**MPRIP Myosin phosphatase Rho interacting protein, Sus scrofa [A0A287AQW0]**

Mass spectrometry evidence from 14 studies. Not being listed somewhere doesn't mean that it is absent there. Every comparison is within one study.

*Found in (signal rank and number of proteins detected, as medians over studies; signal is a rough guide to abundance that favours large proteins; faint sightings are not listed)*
• artery | rank 490 of 2100 (1 study)
• anterior pituitary cells | rank 990 of 6400 (1 study)
• lung lower lobe | rank 780 of 3200 (1 study)
• glomerulus | rank 530 of 1400 (1 study)
• lung upper lobe | rank 810 of 2900 (1 study)
• endometrium | rank 1100 of 5100 (1 study)
• lung | rank 1300 of 4600 (1 study)
• lung | rank 1400 of 4200 (2 studies, 940 to 1900)
• kidney | rank 1800 of 3300 (1 study)
• pancreatic ductal organoids | rank 3500 of 8300 (1 study)
• pancreas | rank 3100 of 6500 (2 studies, 2500 to 3700)
• caudate nucleus | rank 2800 of 5100 (1 study)
• cerebral cortex | rank 2900 of 4600 (1 study)
• liver | rank 3500 of 5600 (1 study)